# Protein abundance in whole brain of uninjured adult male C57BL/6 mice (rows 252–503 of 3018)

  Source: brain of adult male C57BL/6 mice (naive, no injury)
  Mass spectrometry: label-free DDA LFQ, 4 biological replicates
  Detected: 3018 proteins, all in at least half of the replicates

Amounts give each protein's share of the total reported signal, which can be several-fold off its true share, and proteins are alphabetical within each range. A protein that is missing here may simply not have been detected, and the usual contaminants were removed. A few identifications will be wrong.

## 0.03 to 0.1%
  Aak1 AP2-associated protein kinase 1
  Acly ATP-citrate synthase
  Acsl6 Long-chain-fatty-acid--CoA ligase 6
  Actn4 Alpha-actinin-4
  Actr1a Alpha-centractin
  Actr2 Actin-related protein 2
  Add2 Beta-adducin
  Ahcyl1 S-adenosylhomocysteine hydrolase-like protein 1
  Alb Albumin
  Aldh1l1 Cytosolic 10-formyltetrahydrofolate dehydrogenase
  Aldh2 Aldehyde dehydrogenase, mitochondrial
  Aldh5a1 Succinate-semialdehyde dehydrogenase, mitochondrial
  Aldh7a1 Alpha-aminoadipic semialdehyde dehydrogenase
  Anxa6 Annexin A6
  Ap1b1 AP-1 complex subunit beta-1
  Apoo MICOS complex subunit Mic26
  Arpc1a Actin-related protein 2/3 complex subunit 1A
  Arpc2 Actin-related protein 2/3 complex subunit 2
  Arpc4 Actin-related protein 2/3 complex subunit 4
  Atp5mf ATP synthase F(0) complex subunit f, mitochondrial
  Atp5mg ATP synthase F(0) complex subunit g, mitochondrial
  Atp5pf ATP synthase peripheral stalk subunit F6, mitochondrial
  Atp6v0c V-type proton ATPase 16 kDa proteolipid subunit c
  Atp6v1g2 V-type proton ATPase subunit G 2
  Baiap2 BAR/IMD domain-containing adapter protein 2
  Cacna2d1 Voltage-dependent calcium channel subunit alpha-2/delta-1
  Cadm2 Cell adhesion molecule 2
  Cadm3 Cell adhesion molecule 3
  Calb1 Calbindin
  Calb2 Calretinin
  Calr Calreticulin
  Canx Calnexin
  Cap2 Adenylyl cyclase-associated protein 2
  Capza2 F-actin-capping protein subunit alpha-2
  Cbr1 Carbonyl reductase [NADPH] 1
  Cct2 T-complex protein 1 subunit beta
  Cct3 T-complex protein 1 subunit gamma
  Cct4 T-complex protein 1 subunit delta
  Cct5 T-complex protein 1 subunit epsilon
  Cct7 T-complex protein 1 subunit eta
  Cct8 T-complex protein 1 subunit theta
  Cd81 CD81 antigen
  Cdc42 Cell division control protein 42 homolog
  Cfl2 Cofilin-2
  Cisd1 CDGSH iron-sulfur domain-containing protein 1
  Cldn11 Claudin-11
  Cnrip1 CB1 cannabinoid receptor-interacting protein 1
  Cntnap1 Contactin-associated protein 1
  Cox5b Cytochrome c oxidase subunit 5B, mitochondrial
  Cox6a1 Cytochrome c oxidase subunit 6A1, mitochondrial
  Cplx2 Complexin-2
  Crym Ketimine reductase mu-crystallin
  Cse1l Exportin-2
  Ctbp1 C-terminal-binding protein 1
  Ctnna2 Catenin alpha-2
  Ctsd Cathepsin D
  Cyc1 Cytochrome c1, heme protein, mitochondrial
  Cyfip2 Cytoplasmic FMR1-interacting protein 2
  Cyrib CYFIP-related Rac1 interactor B
  Dbi Acyl-CoA-binding protein
  Dbn1 Drebrin
  Dctn2 Dynactin subunit 2
  Ddah1 N(G),N(G)-dimethylarginine dimethylaminohydrolase 1
  Dlg2 Disks large homolog 2
  Dlg4 Disks large homolog 4
  Dlst Dihydrolipoyllysine-residue succinyltransferase component of 2-oxoglutarate dehydrogenase complex, mitochondrial
  Dnajc5 DnaJ homolog subfamily C member 5
  Dnajc6 Auxilin
  Dnm2 Dynamin-2
  Dnm3 Dynamin-3
  Dpp6 A-type potassium channel modulatory protein DPP6
  Dpysl3 Dihydropyrimidinase-related protein 3
  Dpysl4 Dihydropyrimidinase-related protein 4
  Dpysl5 Dihydropyrimidinase-related protein 5
  Dstn Destrin
  Eef1g Elongation factor 1-gamma
  Efhd2 EF-hand domain-containing protein D2
  Ehd3 EH domain-containing protein 3
  Eif4a2 Eukaryotic initiation factor 4A-II
  Eif5a Eukaryotic translation initiation factor 5A-1
  Epb41l1 Band 4.1-like protein 1
  Fkbp1a Peptidyl-prolyl cis-trans isomerase FKBP1A
  Gad2 Glutamate decarboxylase 2
  Gatd3 Glutamine amidotransferase-like class 1 domain-containing protein 3, mitochondrial
  Gfap Glial fibrillary acidic protein
  Ggt7 Glutathione hydrolase 7
  Gna11 Guanine nucleotide-binding protein subunit alpha-11
  Gnai1 Guanine nucleotide-binding protein G(i) subunit alpha-1
  Gnai2 Guanine nucleotide-binding protein G(i) subunit alpha-2
  Gphn Gephyrin
  Gria2 Glutamate receptor 2
  Hadha Trifunctional enzyme subunit alpha, mitochondrial
  Hint1 Adenosine 5'-monophosphoramidase HINT1
  Hnrnpa3 Heterogeneous nuclear ribonucleoprotein A3
  Hnrnpd Heterogeneous nuclear ribonucleoprotein D0
  Hnrnpl Heterogeneous nuclear ribonucleoprotein L
  Hnrnpu Heterogeneous nuclear ribonucleoprotein U
  Hras GTPase HRas
  Hsp90b1 Endoplasmin
  Hspa4l Heat shock 70 kDa protein 4L
  Hspa5 Endoplasmic reticulum chaperone BiP
  Hspa9 Stress-70 protein, mitochondrial
  Hspe1 10 kDa heat shock protein, mitochondrial
  Hsph1 Heat shock protein 105 kDa
  Idh3g Isocitrate dehydrogenase [NAD] subunit gamma 1, mitochondrial
  Igsf8 Immunoglobulin superfamily member 8
  Letm1 Mitochondrial proton/calcium exchanger protein
  Lsamp Limbic system-associated membrane protein
  Mag Myelin-associated glycoprotein
  Map2k1 Dual specificity mitogen-activated protein kinase kinase 1
  Mapre3 Microtubule-associated protein RP/EB family member 3
  Marcks Myristoylated alanine-rich C-kinase substrate
  Matr3 Matrin-3
  Mog Myelin-oligodendrocyte glycoprotein
  Mthfd1l Monofunctional C1-tetrahydrofolate synthase, mitochondrial
  Ncald Neurocalcin-delta
  Ndufa10 NADH dehydrogenase [ubiquinone] 1 alpha subcomplex subunit 10, mitochondrial
  Ndufa4 Cytochrome c oxidase subunit NDUFA4
  Ndufa9 NADH dehydrogenase [ubiquinone] 1 alpha subcomplex subunit 9, mitochondrial
  Ndufs2 NADH dehydrogenase [ubiquinone] iron-sulfur protein 2, mitochondrial
  Ndufs3 NADH dehydrogenase [ubiquinone] iron-sulfur protein 3, mitochondrial
  Ndufv2 NADH dehydrogenase [ubiquinone] flavoprotein 2, mitochondrial
  Nefh Neurofilament heavy polypeptide
  Nipsnap1 Protein NipSnap homolog 1
  Nptn Neuroplastin
  Ntm Neurotrimin
  Opa1 Dynamin-like GTPase OPA1, mitochondrial
  Otub1 Ubiquitin thioesterase OTUB1
  Oxr1 Oxidation resistance protein 1
  Pak1 Serine/threonine-protein kinase PAK 1
  Palm Paralemmin-1
  Park7 Parkinson disease protein 7 homolog
  Pc Pyruvate carboxylase, mitochondrial
  Pcbp1 Poly(rC)-binding protein 1
  Pcp4 Calmodulin regulator protein PCP4
  Pde2a cGMP-dependent 3',5'-cyclic phosphodiesterase
  Pdia3 Protein disulfide-isomerase A3
  Pdxk Pyridoxal kinase
  Pea15 Astrocytic phosphoprotein PEA-15
  Pfkl ATP-dependent 6-phosphofructokinase, liver type
  Pfn1 Profilin-1
  Pfn2 Profilin-2
  Pgm1 Phosphoglucomutase-1
  Pgm2l1 Glucose 1,6-bisphosphate synthase
  Phb1 Prohibitin 1
  Phb2 Prohibitin-2
  Ppp1r7 Protein phosphatase 1 regulatory subunit 7
  Ppp2r2a Serine/threonine-protein phosphatase 2A 55 kDa regulatory subunit B alpha isoform
  Prdx3 Thioredoxin-dependent peroxide reductase, mitochondrial
  Prkar2b cAMP-dependent protein kinase type II-beta regulatory subunit
  Prkcb Protein kinase C beta type
  Prrt2 Proline-rich transmembrane protein 2
  Psap Prosaposin
  Ptprz1 Receptor-type tyrosine-protein phosphatase zeta
  Pura Transcriptional activator protein Pur-alpha
  Qdpr Dihydropteridine reductase
  Rab11b/Rab11a Ras-related protein Rab-11B
  Rab14 Ras-related protein Rab-14
  Rab1a Ras-related protein Rab-1A
  Rab2a Ras-related protein Rab-2A
  Rab7a Ras-related protein Rab-7a
  Rac1/Rac3 Ras-related C3 botulinum toxin substrate 1
  Ran/Rasl2-9 GTP-binding nuclear protein Ran
  Rap1gds1 Rap1 GTPase-GDP dissociation stimulator 1
  Rhoa/Rhoc Transforming protein RhoA
  Rtn3 Reticulon-3
  Scrn1 Secernin-1
  Sec31a Protein transport protein Sec31A
  Septin11 Septin-11
  Septin6 Septin-6
  Septin8 Septin-8
  Sfpq Splicing factor, proline- and glutamine-rich
  Sfxn3 Sideroflexin-3
  Sirpa Tyrosine-protein phosphatase non-receptor type substrate 1
  Slc4a4 Electrogenic sodium bicarbonate cotransporter 1
  Slc6a11 Sodium- and chloride-dependent GABA transporter 3
  Slc8a2 Sodium/calcium exchanger 2
  Suclg1 Succinate--CoA ligase [ADP/GDP-forming] subunit alpha, mitochondrial
  Sv2a Synaptic vesicle glycoprotein 2A
  Sv2b Synaptic vesicle glycoprotein 2B
  Syngap1 Ras/Rap GTPase-activating protein SynGAP
  Syngr1 Synaptogyrin-1
  Syngr3 Synaptogyrin-3
  Tagln3 Transgelin-3
  Tcp1 T-complex protein 1 subunit alpha
  Tmod2 Tropomodulin-2
  Tomm70 Mitochondrial import receptor subunit TOM70
  Tufm Elongation factor Tu, mitochondrial
  Ube2n Ubiquitin-conjugating enzyme E2 N
  Uqcrh Cytochrome b-c1 complex subunit 6, mitochondrial
  Vim Vimentin
  Vps35 Vacuolar protein sorting-associated protein 35

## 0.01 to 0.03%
  Aars1 Alanine--tRNA ligase, cytoplasmic
  Adh5 Alcohol dehydrogenase class-3
  Akr1b1 Aldo-keto reductase family 1 member B1
  Aldh6a1 Methylmalonate-semialdehyde/malonate-semialdehyde dehydrogenase [acylating], mitochondrial
  Ank3 Ankyrin-3
  Anxa5 Annexin A5
  Ap3d1 AP-3 complex subunit delta-1
  Arhgap1 Rho GTPase-activating protein 1
  Asrgl1 Isoaspartyl peptidase/L-asparaginase
  Atp6v1d V-type proton ATPase subunit D
  Bdh1 D-beta-hydroxybutyrate dehydrogenase, mitochondrial
  C1qbp Complement component 1 Q subcomponent-binding protein, mitochondrial
  Cadm1 Cell adhesion molecule 1
  Cct6a T-complex protein 1 subunit zeta
  Cndp2 Cytosolic non-specific dipeptidase
  Cox6c Cytochrome c oxidase subunit 6C
  Cox7a2 Cytochrome c oxidase subunit 7A2, mitochondrial
  Cpne6 Copine-6
  Csrp1 Cysteine and glycine-rich protein 1
  Ctnnb1 Catenin beta-1
  Dctn1 Dynactin subunit 1
  Ddx39b/Ddx39a Spliceosome RNA helicase Ddx39b
  Dlgap2 Disks large-associated protein 2
  Esd S-formylglutathione hydrolase
  Fabp5 Fatty acid-binding protein 5
  Gap43 Neuromodulin
  Glo1 Lactoylglutathione lyase
  Gnaq Guanine nucleotide-binding protein G(q) subunit alpha
  Gnaz Guanine nucleotide-binding protein G(z) subunit alpha
  Gng2 Guanine nucleotide-binding protein G(I)/G(S)/G(O) subunit gamma-2
  Hnrnpa1 Heterogeneous nuclear ribonucleoprotein A1
  Hnrnph1 Heterogeneous nuclear ribonucleoprotein H
  Hprt1 Hypoxanthine-guanine phosphoribosyltransferase
  Idh1 Isocitrate dehydrogenase [NADP] cytoplasmic
  Kcnab2 Voltage-gated potassium channel subunit beta-2
  Kpnb1 Importin subunit beta-1
  Mtch2 Mitochondrial carrier homolog 2
  Napg Gamma-soluble NSF attachment protein
  Ncan Neurocan core protein
  Ndufb9 NADH dehydrogenase [ubiquinone] 1 beta subcomplex subunit 9
  Nipsnap2 Protein NipSnap homolog 2
  Nrcam Neuronal cell adhesion molecule
  Omg Oligodendrocyte-myelin glycoprotein
  Pabpc1 Polyadenylate-binding protein 1
  Pclo Protein piccolo
  Pcmt1 Protein-L-isoaspartate(D-aspartate) O-methyltransferase
  Phgdh D-3-phosphoglycerate dehydrogenase
  Ppa1 Inorganic pyrophosphatase
  Prkacb cAMP-dependent protein kinase catalytic subunit beta
  Psat1 Phosphoserine aminotransferase
  Psd3 PH and SEC7 domain-containing protein 3
  Pvalb Parvalbumin alpha
  Pygm Glycogen phosphorylase, muscle form
  Rph3a Rabphilin-3A
  Rpsa Small ribosomal subunit protein uS2
  Stmn1 Stathmin
  Synpo Synaptopodin
  Tom1l2 TOM1-like protein 2
  Txn Thioredoxin
  Wdr7 WD repeat-containing protein 7